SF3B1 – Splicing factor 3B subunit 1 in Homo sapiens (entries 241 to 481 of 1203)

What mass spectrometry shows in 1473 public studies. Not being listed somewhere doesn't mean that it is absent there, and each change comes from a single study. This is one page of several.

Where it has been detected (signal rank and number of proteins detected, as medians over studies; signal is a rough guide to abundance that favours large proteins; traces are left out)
* fibroblasts: no. 340 of 5700 (6 studies, 230 to 1000)
* MD55A3 cells: no. 400 of 7700 (1 study)
* NCI-H660 cells: no. 440 of 9500 (1 study)
* SW480 cells: no. 360 of 6500 (9 studies, middle half 300 to 690)
* A1847 cells: no. 300 of 4400 (1 study)
* glioma stem cells: no. 380 of 7000 (3 studies, 310 to 560)
* OSU-CLL cells: no. 130 of 840 (1 study)
* cortical organoids: no. 320 of 4800 (5 studies, 68 to 530)
* activated CD4+ T cells: no. 270 of 3400 (1 study)
* U2OS cells: no. 320 of 4800 (20 studies, middle half 150 to 540)
* CD3+ T cells: no. 260 of 3100 (1 study)
* pancreatic cancer cell lines: no. 280 of 3500 (1 study)
* iPSC-derived cortical neurons: no. 350 of 5500 (2 studies, 290 to 400)
* lymphoma cell lines: no. 450 of 9100 (1 study)
* kidney tubular epithelial cells: no. 450 of 9200 (1 study)
* testis: no. 290 of 3900 (2 studies, 150 to 440)
* A-498 cells: no. 350 of 5300 (2 studies, 320 to 370)
* LGG275 astrocytoma cells: no. 340 of 5300 (1 study)
* NCI-H838 cells: no. 270 of 3100 (1 study)
* T-ALL cells: no. 330 of 4800 (2 studies, 270 to 390)
* HEK293T cells: no. 330 of 4700 (50 studies, middle half 190 to 490)
* LM3 cells: no. 350 of 5300 (1 study)
* PC-3 cells: no. 370 of 5800 (10 studies, middle half 330 to 780)
* A375 cells: no. 360 of 5600 (16 studies, middle half 220 to 490)
* medulloblastoma tumor: no. 440 of 8300 (1 study)
* iPSC-derived podocytes: no. 280 of 3400 (1 study)
* HAP1 cells: no. 410 of 7000 (12 studies, middle half 140 to 510)
* ventricular zone: no. 250 of 2600 (1 study)
* trophectoderm-like cells: no. 460 of 8600 (1 study)
* NBL-S cells: no. 310 of 3900 (1 study)
* induced regulatory T cells: no. 290 of 3500 (1 study)
* BT-474 cells: no. 380 of 5800 (4 studies, 170 to 820)
* JHOC-5 cells: no. 410 of 6900 (2 studies, 380 to 450)
* KMS-34 cells: no. 340 of 4700 (1 study)
* OCI cells: no. 270 of 2900 (1 study)
* bone marrow stromal stem cells: no. 300 of 3700 (1 study)
* pancreatic duct-like organoids: no. 360 of 5200 (2 studies, 280 to 450)
* Calu-3 cells: no. 430 of 7400 (2 studies, 71 to 800)
* ES-2 cells: no. 350 of 4800 (1 study)
* SK-MEL-147 cells: no. 460 of 8000 (1 study)
* iPSC-derived myoblasts: no. 390 of 5700 (1 study)
* HK-2 cells (Homo sapiens with Severe acute respiratory syndrome coronavirus 2): no. 340 of 4300 (1 study)
* pericytes (Homo sapiens with Severe acute respiratory syndrome coronavirus 2): no. 410 of 6500 (1 study)
* hepatic progenitor cells: no. 300 of 3400 (1 study)
* HPNE cells: no. 360 of 4900 (1 study)
* A375R cells: no. 390 of 5600 (1 study)
* DLD-1 cells: no. 320 of 3800 (9 studies, middle half 310 to 460)
* neural progenitor cells: no. 390 of 5700 (5 studies, 250 to 590)
* SCaBER cells: no. 380 of 5400 (1 study)
* ChiPS4 cells: no. 320 of 3900 (1 study)
* MRC-5 cells: no. 360 of 4700 (2 studies)
* pericytes (Homo sapiens with Human immunodeficiency virus 1 with Severe acute respiratory syndrome coronavirus 2): no. 420 of 6500 (1 study)
* cortical plate: no. 270 of 2600 (1 study)
* H441 cells: no. 460 of 7600 (3 studies, 300 to 610)
* SH-SY5Y cells: no. 440 of 7100 (16 studies, middle half 230 to 650)
* THP-1 cells: no. 350 of 4400 (20 studies, middle half 240 to 520)
* PSN1 cells: no. 500 of 8900 (1 study)
* MIA PaCa-2 cells: no. 380 of 5100 (13 studies, middle half 280 to 610)
* NCH82 cells: no. 270 of 2600 (1 study)
* MCF7 cells: no. 340 of 4200 (37 studies, middle half 230 to 650)
* brain endothelial cells: no. 490 of 8500 (1 study)
* induced neurons: no. 410 of 5900 (5 studies, 340 to 570)
* LS174T cells: no. 370 of 4700 (2 studies, 260 to 470)
* internal thoracic artery endothelial cells: no. 300 of 3000 (1 study)
* Huh7 cells: no. 450 of 6900 (13 studies, middle half 280 to 610)
* low-density neutrophils: no. 310 of 3200 (1 study)
* NLF cells: no. 330 of 3600 (1 study)
* LUHMES cells: no. 380 of 4700 (2 studies, 280 to 470)
* HEK293 cells: no. 400 of 5300 (54 studies, middle half 260 to 560)
* astrocytes: no. 350 of 4000 (3 studies, 210 to 790)
* ABC-1 cells: no. 320 of 3300 (1 study)
* DAOY cells: no. 430 of 5900 (2 studies, 320 to 540)
* HUVEC-CS cells: no. 430 of 5900 (1 study)
* NT2 cells: no. 440 of 6100 (2 studies, 350 to 530)
* SK-N-SH cells (Homo sapiens with Severe acute respiratory syndrome coronavirus 2): no. 390 of 4600 (1 study)
* ovarian carcinoma: no. 380 of 4400 (1 study)
* HFF-1 cells (Homo sapiens with Human betaherpesvirus 5): no. 410 of 5100 (1 study)
* kidney endothelial cells: no. 530 of 8500 (1 study)
* 2102Ep cells: no. 320 of 3200 (1 study)
* BLM cells: no. 510 of 7700 (1 study)
* ACHN cells: no. 340 of 3400 (1 study)
* neural stem cells: no. 530 of 8400 (2 studies, 490 to 570)
* NIH:OVCAR-3 cells: no. 410 of 4900 (1 study)
* A549 cells: no. 460 of 6200 (32 studies, middle half 260 to 760)
* EA.hy926 cells: no. 520 of 7900 (2 studies, 380 to 670)
* dermal lymphatic endothelial cells: no. 400 of 4600 (1 study)
* SK-OV-3 cells: no. 390 of 4400 (4 studies, 380 to 490)
* WM239A cells: no. 500 of 7200 (1 study)
* lung endothelial cells: no. 540 of 8500 (1 study)
* NUGC cells: no. 280 of 2200 (1 study)
* LNCaP cells: no. 420 of 5000 (8 studies, middle half 280 to 470)
* HEK293T cells (Homo sapiens with Severe acute respiratory syndrome coronavirus 2): no. 430 of 5200 (1 study)
* H1299 cells: no. 510 of 7300 (3 studies, 500 to 1800)
* HepG2 cells: no. 460 of 5800 (21 studies, middle half 320 to 600)
* K562 cells: no. 460 of 5900 (24 studies, middle half 270 to 730)
* LNCaP AI cells: no. 490 of 6700 (1 study)
* colon cancer cells: no. 470 of 6100 (1 study)
* Ishikawa cells: no. 440 of 5400 (2 studies, 250 to 630)
* HBEC3-KT cells: no. 410 of 4600 (1 study)
* synovial membrane: no. 500 of 7000 (1 study)
* UPMD2 cells: no. 340 of 3200 (1 study)
* HUVEC: no. 480 of 6300 (6 studies, 320 to 770)
* telencephalic organoids: no. 470 of 5900 (1 study)
* NCI-H1975 cells: no. 450 of 5500 (2 studies, 260 to 640)
* ARPE-19 cells: no. 490 of 6600 (2 studies, 160 to 820)
* JSQ-3 cells: no. 350 of 3300 (1 study)
* Caki-2 cells: no. 350 of 3300 (1 study)
* U-87 MG cells: no. 440 of 5200 (4 studies, 150 to 1000)
* AML cells: no. 470 of 5800 (4 studies, 290 to 930)
* bone marrow mesenchymal stem cells: no. 460 of 5500 (2 studies, 350 to 570)
* Ramos cells: no. 410 of 4500 (5 studies, 220 to 500)
* SK-N-BE(2) cells: no. 500 of 6600 (2 studies, 130 to 870)
* OKF6/TERT1 cells: no. 400 of 4100 (1 study)
* Caco-2 cells: no. 420 of 4500 (7 studies, 100 to 1400)
* pleura: no. 470 of 5500 (1 study)
* NCI-H1650 cells: no. 360 of 3300 (1 study)
* hTERT RPE-1 cells: no. 530 of 7100 (3 studies, 190 to 870)
* MelJuSo cells: no. 450 of 5000 (2 studies, 230 to 660)
* osteoblasts: no. 530 of 7100 (1 study)
* Huh1 cells: no. 480 of 5900 (2 studies, 80 to 880)
* THP-1 cells (Homo sapiens with Mycobacterium marinum): no. 350 of 3100 (1 study)
* HD-MB03 cells: no. 420 of 4300 (2 studies, 350 to 480)
* neurons: no. 480 of 5800 (1 study)
* MO3.13 cells: no. 280 of 1800 (4 studies, 190 to 970)
* ECRF24 cells: no. 370 of 3300 (1 study)
* double-positive cells: no. 490 of 5800 (1 study)
* BJ-5ta cells: no. 520 of 6400 (1 study)
* MKN cells: no. 300 of 2200 (1 study)
* chronic lymphocytic leukemia cells: no. 400 of 3800 (3 studies, 200 to 420)
* MDA-MB-231 cells: no. 420 of 4200 (39 studies, middle half 260 to 670)
* HFE cells: no. 270 of 1700 (1 study)
* cardiac endothelial cells: no. 600 of 8400 (1 study)
* MFM223 and MDA-MB-231 cells: no. 550 of 6900 (1 study)
* KURAMOCHI cells: no. 470 of 5100 (1 study)
* MV4-11 cells: no. 520 of 6300 (6 studies, 210 to 780)
* iPSC-derived cardioids: no. 450 of 4600 (1 study)
* glioblastoma stem cells: no. 360 of 2900 (2 studies, 190 to 530)
* liver endothelial cells: no. 610 of 8400 (1 study)
* LP-1 cells: no. 600 of 8100 (1 study)
* MCF7-TR cells: no. 240 of 1300 (1 study)
* HPAF-II cells: no. 410 of 3800 (2 studies, 380 to 450)
* midbrain organoids: no. 440 of 4400 (2 studies, 420 to 470)
* VCaP cells: no. 530 of 6300 (2 studies, 240 to 820)
* N/TERT keratinocytes: no. 460 of 4700 (1 study)
* OVCAR-3 cells: no. 580 of 7300 (3 studies, 180 to 620)
* HT-29 cells: no. 570 of 7100 (6 studies, 240 to 740)
* MUTZ-3 cells: no. 440 of 4200 (1 study)
* CD8+ CAR-T cells: no. 540 of 6400 (1 study)
* cancer-associated fibroblasts: no. 550 of 6700 (2 studies, 430 to 670)
* C1R cells: no. 320 of 2200 (1 study)
* Panc-1 cells: no. 500 of 5300 (9 studies, middle half 430 to 910)
* organotypic epidermis: no. 560 of 6700 (1 study)
* Merkel cell carcinoma xenograft tumor (Homo sapiens with Mus musculus): no. 700 of 11000 (1 study)
* valve interstitial cells: no. 590 of 7600 (1 study)
* mammary epithelial and breast cancer cell lines: no. 450 of 4300 (1 study)
* H4 cells: no. 490 of 5100 (1 study)
* brain microvascular endothelial cells: no. 480 of 4900 (5 studies, 350 to 620)
* MNT-1 cells: no. 520 of 5800 (2 studies, 290 to 760)
* hepatic stellate cells: no. 550 of 6400 (1 study)
* pancreatic islets: no. 470 of 4700 (3 studies, 360 to 1200)
* SeAx cells: no. 410 of 3500 (1 study)
* hCMEC/D3 cells: no. 520 of 5500 (2 studies, 460 to 570)
* A549 cells (Homo sapiens with Severe acute respiratory syndrome coronavirus 2): no. 450 of 4100 (4 studies, 320 to 500)
* OVSAHO cells: no. 490 of 5000 (1 study)
* HEL cells: no. 520 of 5500 (1 study)
* SW1463 cells: no. 650 of 8600 (1 study)
* HEK293T cells (Homo sapiens with Human immunodeficiency virus 2): no. 200 of 820 (1 study)
* OPM-2 cells: no. 640 of 8100 (1 study)
* HMC3 cells: no. 630 of 8100 (2 studies, 510 to 760)
* epidermal keratinocytes: no. 410 of 3400 (2 studies, 200 to 630)
* blood outgrowth endothelial cells: no. 650 of 8300 (1 study)
* THP-1 macrophages: no. 450 of 4000 (10 studies, middle half 270 to 680)
* neuroblastoma cells: no. 370 of 2700 (2 studies, 190 to 550)
* AC16 cells: no. 570 of 6500 (2 studies, 440 to 710)
* MEG-01 cells: no. 610 of 7300 (2 studies, 530 to 690)
* CaOV3 cells: no. 510 of 5000 (1 study)
* glioblastoma cells: no. 510 of 5000 (6 studies, 230 to 1100)
* AsPC-1 cells: no. 460 of 4000 (3 studies, 370 to 470)
* HT-1080 cells: no. 510 of 5000 (5 studies, 140 to 1100)
* T47D cells: no. 470 of 4300 (8 studies, middle half 300 to 650)
* trophoblast stem cells: no. 520 of 5200 (2 studies, 190 to 860)
* CD8+ T cells: no. 350 of 2400 (4 studies, 250 to 710)
* MM.1S cells: no. 550 of 5600 (8 studies, middle half 270 to 650)
* SUP-T1 cells: no. 380 of 2700 (2 studies, 180 to 580)
* SEM cells: no. 660 of 8100 (1 study)
* KM12SM cells: no. 600 of 6700 (1 study)
* SiHa cells (Homo sapiens with Human papillomavirus type 16): no. 460 of 3900 (1 study)
* aortic smooth muscle cells: no. 530 of 5300 (1 study)
* monocytes (Homo sapiens with Zika virus): no. 400 of 2800 (1 study)
* UPMM3 cells: no. 420 of 3200 (1 study)
* T24 cells: no. 490 of 4400 (4 studies, 120 to 1100)
* prostate tumor xenograft: no. 290 of 1500 (1 study)
* WPMY-1 cells: no. 420 of 3100 (1 study)
* iPSC-derived cardiomyocyte differentiation culture: no. 500 of 4400 (1 study)
* AMO-1 cells: no. 480 of 3900 (2 studies, 320 to 630)
* bronchial epithelial cells (Homo sapiens with Severe acute respiratory syndrome coronavirus 2): no. 560 of 5400 (1 study)
* breast tumor: no. 460 of 3700 (8 studies, middle half 430 to 630)
* colorectal cancer organoids: no. 600 of 6200 (3 studies, 150 to 850)
* SQ20B cells: no. 440 of 3200 (1 study)
* bone marrow plasma cells: no. 550 of 4900 (2 studies, 160 to 940)
* MOLM-13 cells: no. 550 of 4800 (4 studies, 250 to 1200)
* AGS cells: no. 580 of 5300 (3 studies, 380 to 630)
* iPSC-derived cardiomyocytes: no. 540 of 4600 (8 studies, middle half 410 to 740)
* trophectoderm stem cells: no. 440 of 3000 (1 study)
* aortic endothelial cells: no. 630 of 6100 (2 studies, 520 to 740)
* meibomian gland carcinoma cells: no. 490 of 3800 (1 study)
* QBI-293 cells: no. 670 of 7000 (1 study)
* kidney organoids: no. 510 of 3800 (2 studies, 480 to 540)
* 92-1 cells: no. 440 of 2900 (1 study)
* H1688 cells: no. 380 of 2200 (1 study)
* DU145 cells: no. 640 of 6200 (2 studies, 540 to 750)
* umbilical cord blood: no. 380 of 2200 (1 study)
* RMG-1 cells: no. 410 of 2500 (1 study)
* KM12C cells: no. 680 of 6800 (1 study)
* iPSC-derived endothelial cells: no. 670 of 6700 (1 study)
* Mast97 cells: no. 770 of 8700 (1 study)
* RPTEC/TERT1 cells: no. 480 of 3300 (2 studies, 390 to 570)
* MAST109 cells: no. 780 of 8700 (1 study)
* HPAC cells: no. 410 of 2400 (3 studies, 270 to 470)
* A549-ACE2 cells (Homo sapiens with Severe acute respiratory syndrome-related coronavirus): no. 630 of 5700 (1 study)
* H1792 cells: no. 450 of 2900 (1 study)
* Capan-2 cells: no. 410 of 2400 (3 studies, 410 to 430)
* iris: no. 440 of 2800 (1 study)
* placenta barrier model: no. 710 of 7000 (1 study)
* PL45 cells: no. 420 of 2500 (1 study)
* pancreatic stellate cells: no. 550 of 4200 (1 study)
* A431/CCKBR cells: no. 510 of 3500 (1 study)
* OE33 cells: no. 580 of 4600 (2 studies, 240 to 910)
* HSC-6 cells: no. 490 of 3200 (1 study)
* BE(2)-C cells: no. 640 of 5400 (2 studies, 600 to 670)
* H1975 cells: no. 470 of 3000 (1 study)
* HaCaT cells: no. 490 of 3200 (8 studies, middle half 330 to 730)
* IMR-32 cells: no. 490 of 3200 (1 study)
* SCC61 cells: no. 500 of 3300 (1 study)
* bronchial epithelial cells (Homo sapiens with Severe acute respiratory syndrome-related coronavirus): no. 640 of 5400 (1 study)
* brain organoids (Homo sapiens with Oropouche virus): no. 630 of 5200 (1 study)
* SK-N-SH cells: no. 510 of 3300 (1 study)
* mobilized peripheral blood CD34+ cells: no. 810 of 8300 (1 study)
* NCI-H23 cells: no. 660 of 5400 (2 studies, 580 to 720)
* Tig120 fibroblasts: no. 530 of 3500 (1 study)
* CD4+ CAR-T cells: no. 640 of 5100 (1 study)